**Mdk, Midkine in Rattus norvegicus**

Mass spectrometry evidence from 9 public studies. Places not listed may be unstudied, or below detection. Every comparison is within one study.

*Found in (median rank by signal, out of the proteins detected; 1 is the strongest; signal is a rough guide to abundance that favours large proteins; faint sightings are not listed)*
primitive heart tube: rank 1500 of 7100 (1 study)
heart primordium: rank 1900 of 7200 (1 study)
cardiomyocytes: rank 2800 of 5500 (1 study)
hippocampus: rank 3700 of 7100 (2 studies, 2700 to 4600)
neurointermediate lobe of pituitary: rank 4800 of 7400 (2 studies, 4300 to 5400)

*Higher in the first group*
spontaneously hypertensive vs normotensive Wistar Kyoto rats at 30 weeks [cerebral arteries of spontaneously hypertensive rats vs cerebral arteries of Wistar Kyoto rats]: 2x (n=4)
Tbx18 transduction vs GFP transduction [neonatal rat ventricular myocytes in culture]: 1.4x (n=5)

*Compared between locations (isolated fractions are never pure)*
defect callus with scaffold vs contralateral bone, non-diabetic rats, 21 days [femoral bone tissue of rats]: 2.6x lower (n=4)